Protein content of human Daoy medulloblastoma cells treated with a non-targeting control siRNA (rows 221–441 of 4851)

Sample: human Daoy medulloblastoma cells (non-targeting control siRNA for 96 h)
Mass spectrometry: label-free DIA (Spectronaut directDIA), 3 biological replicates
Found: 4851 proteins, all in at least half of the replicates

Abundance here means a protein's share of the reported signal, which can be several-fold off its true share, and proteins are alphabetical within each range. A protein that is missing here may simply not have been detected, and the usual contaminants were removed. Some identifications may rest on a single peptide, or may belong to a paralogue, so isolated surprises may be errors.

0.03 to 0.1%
ACOT7 Cytosolic acyl coenzyme A thioester hydrolase
ACP1 Low molecular weight phosphotyrosine protein phosphatase
ACTN4 Alpha-actinin-4
ACTR3 Actin-related protein 3
AHSA1 Activator of 90 kDa heat shock protein ATPase homolog 1
AKAP12 A-kinase anchor protein 12
AKR1B1 Aldo-keto reductase family 1 member B1
ANP32A Acidic leucine-rich nuclear phosphoprotein 32 family member A
APEX1 DNA repair nuclease/redox regulator APEX1
ARHGDIA Rho GDP-dissociation inhibitor 1
ARPC4 Actin-related protein 2/3 complex subunit 4
ATP1A1 Sodium/potassium-transporting ATPase subunit alpha-1
ATP5F1C ATP synthase F(1) complex subunit gamma, mitochondrial
BLVRA Biliverdin reductase A
BSG Basigin
C1QBP Complement component 1 Q subcomponent-binding protein, mitochondrial
CAD Multifunctional protein CAD
CALD1 Caldesmon
CALM1 Calmodulin
CALU Calumenin
CAND1 Cullin-associated NEDD8-dissociated protein 1
CAPRIN1 Caprin-1
CAPZB F-actin-capping protein subunit beta
CBR1 Carbonyl reductase [NADPH] 1
CDC42 Cell division control protein 42 homolog
CKAP4 Cytoskeleton-associated protein 4
CKMT1A Creatine kinase U-type, mitochondrial
CMPK1 UMP-CMP kinase
CNN2 Calponin-2
CNN3 Calponin-3
COL1A1 Collagen alpha-1(I) chain
COPA Coatomer subunit alpha
COPB2 Coatomer subunit beta'
COTL1 Coactosin-like protein
CRYZ Quinone oxidoreductase
CSE1L Exportin-2
CT47A1 Cancer/testis antigen 47A
CTSD Cathepsin D
DARS1 Aspartate--tRNA ligase, cytoplasmic
DAZ4/DAZ1 Deleted in azoospermia protein 4
DDX1 ATP-dependent RNA helicase DDX1
DDX5 Probable ATP-dependent RNA helicase DDX5
DHX9 ATP-dependent RNA helicase A
DLD Dihydrolipoyl dehydrogenase, mitochondrial
DUT Deoxyuridine 5'-triphosphate nucleotidohydrolase, mitochondrial
DYNC1H1 Cytoplasmic dynein 1 heavy chain 1
EFTUD2 116 kDa U5 small nuclear ribonucleoprotein component
EIF2S1 Eukaryotic translation initiation factor 2 subunit 1
EIF3B Eukaryotic translation initiation factor 3 subunit B
EIF3F Eukaryotic translation initiation factor 3 subunit F
EIF3G Eukaryotic translation initiation factor 3 subunit G
EIF4B Eukaryotic translation initiation factor 4B
EIF4H Eukaryotic translation initiation factor 4H
EIF5 Eukaryotic translation initiation factor 5
EIF6 Eukaryotic translation initiation factor 6
ENO2 Gamma-enolase
ENO3 Beta-enolase
ERH Enhancer of rudimentary homolog
ERP29 Endoplasmic reticulum resident protein 29
ETF1 Eukaryotic peptide chain release factor subunit 1
FABP5 Fatty acid-binding protein 5
FASN Fatty acid synthase
FLNC Filamin-C
FUS RNA-binding protein FUS
GARS1 Glycine--tRNA ligase
GART Trifunctional purine biosynthetic protein adenosine-3
GDI2 Rab GDP dissociation inhibitor beta
GLO1 Lactoylglutathione lyase
GNAI2 Guanine nucleotide-binding protein G(i) subunit alpha-2
GPI Glucose-6-phosphate isomerase
GSTO1 Glutathione S-transferase omega-1
H2AC20/H2AC18 Histone H2A type 2-C
H3-3A Histone H3.3
HADHB Trifunctional enzyme subunit beta, mitochondrial
HARS1 Histidine--tRNA ligase, cytoplasmic
HINT1 Adenosine 5'-monophosphoramidase HINT1
HLA-A HLA class I histocompatibility antigen, A alpha chain
HNRNPAB Heterogeneous nuclear ribonucleoprotein A/B
HNRNPDL Heterogeneous nuclear ribonucleoprotein D-like
HSP90AB4P Putative heat shock protein HSP 90-beta 4
HSPH1 Heat shock protein 105 kDa
IARS1 Isoleucine--tRNA ligase, cytoplasmic
ICAM1 Intercellular adhesion molecule 1
IGF2BP3 Insulin-like growth factor 2 mRNA-binding protein 3
ILF2 Interleukin enhancer-binding factor 2
ILF3 Interleukin enhancer-binding factor 3
IMPDH2 Inosine-5'-monophosphate dehydrogenase 2
IPO4 Importin-4
IPO7 Importin-7
IQGAP1 Ras GTPase-activating-like protein IQGAP1
ITGB1 Integrin beta-1
KIFC1 Kinesin-like protein KIFC1
KRT18 Keratin, type I cytoskeletal 18
LMNB1 Lamin-B1
LRRC59 Leucine-rich repeat-containing protein 59
MAPRE1 Microtubule-associated protein RP/EB family member 1
MARS1 Methionine--tRNA ligase, cytoplasmic
MAT2A S-adenosylmethionine synthase isoform type-2
MATR3 Matrin-3
MCM3 DNA replication licensing factor MCM3
MSN Moesin
MT-CO2 Cytochrome c oxidase subunit 2
MTHFD1 C-1-tetrahydrofolate synthase, cytoplasmic
MYL6 Myosin light polypeptide 6
MYOF Myoferlin
NADK2 NAD kinase 2, mitochondrial
NME1 Nucleoside diphosphate kinase A
NNMT Nicotinamide N-methyltransferase
NONO Non-POU domain-containing octamer-binding protein
NUDT21 Cleavage and polyadenylation specificity factor subunit 5
OCIAD2 OCIA domain-containing protein 2
P4HB Protein disulfide-isomerase
PA2G4 Proliferation-associated protein 2G4
PABPC4 Polyadenylate-binding protein 4
PAFAH1B2 Platelet-activating factor acetylhydrolase IB subunit alpha2
PARK7 Parkinson disease protein 7
PARP1 Poly [ADP-ribose] polymerase 1
PCNA Proliferating cell nuclear antigen
PDIA4 Protein disulfide-isomerase A4
PDLIM4 PDZ and LIM domain protein 4
PDLIM7 PDZ and LIM domain protein 7
PFKP ATP-dependent 6-phosphofructokinase, platelet type
PGRMC1 Membrane-associated progesterone receptor component 1
PHB2 Prohibitin-2
PLIN3 Perilipin-3
PLS3 Plastin-3
PNP Purine nucleoside phosphorylase
PPP2CB Serine/threonine-protein phosphatase 2A catalytic subunit beta isoform
PPP2R1A Serine/threonine-protein phosphatase 2A 65 kDa regulatory subunit A alpha isoform
PRDX3 Thioredoxin-dependent peroxide reductase, mitochondrial
PRDX5 Peroxiredoxin-5, mitochondrial
PRKDC DNA-dependent protein kinase catalytic subunit
PRMT1 Protein arginine N-methyltransferase 1
PRMT5 Protein arginine N-methyltransferase 5
PRPF19 Pre-mRNA-processing factor 19
PSMA1 Proteasome subunit alpha type-1
PSMA3 Proteasome subunit alpha type-3
PSMA5 Proteasome subunit alpha type-5
PSMB2 Proteasome subunit beta type-2
PSMB3 Proteasome subunit beta type-3
PSMB4 Proteasome subunit beta type-4
PSMB5 Proteasome subunit beta type-5
PSMC2 26S proteasome regulatory subunit 7
PSMC4 26S proteasome regulatory subunit 6B
PSMC5 26S proteasome regulatory subunit 8
PSMC6 26S proteasome regulatory subunit 10B
PSMD1 26S proteasome non-ATPase regulatory subunit 1
PSMD12 26S proteasome non-ATPase regulatory subunit 12
PSMD14 26S proteasome non-ATPase regulatory subunit 14
PSMD3 26S proteasome non-ATPase regulatory subunit 3
PSME1 Proteasome activator complex subunit 1
PSME2 Proteasome activator complex subunit 2
PTBP1 Polypyrimidine tract-binding protein 1
PUF60 Poly(U)-binding-splicing factor PUF60
RAB14 Ras-related protein Rab-14
RAB5A Ras-related protein Rab-5A
RAB7A Ras-related protein Rab-7a
RAC1 Ras-related C3 botulinum toxin substrate 1
RANBP1 Ran-specific GTPase-activating protein
RAP1B Ras-related protein Rap-1b
RARS1 Arginine--tRNA ligase, cytoplasmic
RBBP4 Histone-binding protein RBBP4
RCC2 Protein RCC2
RHOA Transforming protein RhoA
RPA1 Replication protein A 70 kDa DNA-binding subunit
RPL19 Large ribosomal subunit protein eL19
RPL28 Large ribosomal subunit protein eL28
RPL32 Large ribosomal subunit protein eL32
RPL34 Large ribosomal subunit protein eL34
RPL35A Large ribosomal subunit protein eL33
RPL38 Large ribosomal subunit protein eL38
RPL8 Large ribosomal subunit protein uL2
RPL9 Large ribosomal subunit protein uL6
RPN1 Dolichyl-diphosphooligosaccharide--protein glycosyltransferase subunit 1
RPS11 Small ribosomal subunit protein uS17
RPS14 Small ribosomal subunit protein uS11
RPS17 Small ribosomal subunit protein eS17
RPS21 Small ribosomal subunit protein eS21
RPS23 Small ribosomal subunit protein uS12
RPS28 Small ribosomal subunit protein eS28
RPS4X Small ribosomal subunit protein eS4, X isoform
RTN4 Reticulon-4
SAR1B Small COPII coat GTPase SAR1B
SEC22B Vesicle-trafficking protein SEC22b
SEPTIN9 Septin-9
SERBP1 SERPINE1 mRNA-binding protein 1
SHMT2 Serine hydroxymethyltransferase, mitochondrial
SLC25A4 ADP/ATP translocase 1
SLC2A1 Solute carrier family 2, facilitated glucose transporter member 1
SNRPD2 Small nuclear ribonucleoprotein Sm D2
SNRPD3 Small nuclear ribonucleoprotein Sm D3
SOD1 Superoxide dismutase [Cu-Zn]
SOD2 Superoxide dismutase [Mn], mitochondrial
SRM Spermidine synthase
SRSF2 Serine/arginine-rich splicing factor 2
SRSF4 Serine/arginine-rich splicing factor 4
SRSF7 Serine/arginine-rich splicing factor 7
ST13 Hsc70-interacting protein
SUPT16H FACT complex subunit SPT16
SURF4 Surfeit locus protein 4
TARS1 Threonine--tRNA ligase 1, cytoplasmic
TFRC Transferrin receptor protein 1
TGFBI Transforming growth factor-beta-induced protein ig-h3
TMPO Lamina-associated polypeptide 2, isoforms beta/gamma
TOMM22 Mitochondrial import receptor subunit TOM22 homolog
TPM4 Tropomyosin alpha-4 chain
TUBA1C Tubulin alpha-1C chain
TUBB6 Tubulin beta-6 chain
TUFM Elongation factor Tu, mitochondrial
TXNL1 Thioredoxin-like protein 1
U2AF1 Splicing factor U2AF 35 kDa subunit
U2AF2 Splicing factor U2AF 65 kDa subunit
UBA1 Ubiquitin-like modifier-activating enzyme 1
USP5 Ubiquitin carboxyl-terminal hydrolase 5
VARS1 Valine--tRNA ligase
VCL Vinculin
VDAC2 Non-selective voltage-gated ion channel VDAC2
VDAC3 Non-selective voltage-gated ion channel VDAC3
WARS1 Tryptophan--tRNA ligase, cytoplasmic
YBX1 Y-box-binding protein 1
ZC3HAV1 Zinc finger CCCH-type antiviral protein 1